== Pseudomonas aeruginosa Regulatory protein RecX (recX) ==

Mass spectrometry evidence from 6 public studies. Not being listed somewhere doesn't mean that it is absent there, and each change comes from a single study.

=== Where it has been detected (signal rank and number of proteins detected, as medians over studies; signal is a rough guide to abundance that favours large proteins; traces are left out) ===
- cultured cells (Pseudomonas aeruginosa with Pseudomonas phage WCHPA-P1) | #1800 of 3400 (1 study)
- cultured cells | #2600 of 4000 (2 studies, 2600 to 2700)

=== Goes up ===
- oxaborole-resistant mutant 10 vs wild type — Pseudomonas aeruginosa cultured in LB medium to early stationary phase — 2.3-fold (n=4)
- oxaborole-resistant mutant 11 vs wild type — Pseudomonas aeruginosa cultured in LB medium to early stationary phase — 1.8-fold (n=4)
- nutrient-replete growth vs 48 h nitrogen starvation — Pseudomonas aeruginosa UCBPP-PA14 cells in MOPS minimal medium — 2-fold (n=4)

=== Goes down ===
- 10 h vs 1 h of growth — Pseudomonas aeruginosa PA14 liquid cultures — 1.6-fold (n=4)